# Equus caballus Zinc finger CCCH domain-containing protein 15 (ZC3H15)

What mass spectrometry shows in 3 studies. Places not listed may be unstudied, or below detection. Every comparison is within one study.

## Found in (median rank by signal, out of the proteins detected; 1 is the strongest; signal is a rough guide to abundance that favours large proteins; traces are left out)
myofibroblasts — rank 1600 of 3200 (1 study)
superficial digital flexor tendon — rank 2000 of 4600 (1 study)
left ventricle — rank 2200 of 4500 (1 study)
right atrium — rank 2500 of 4800 (1 study)
left atrium — rank 2400 of 4500 (1 study)
deep digital flexor tendon — rank 2300 of 3900 (1 study)
common digital extensor tendon — rank 2300 of 3800 (1 study)
right ventricle — rank 2600 of 4600 (1 study)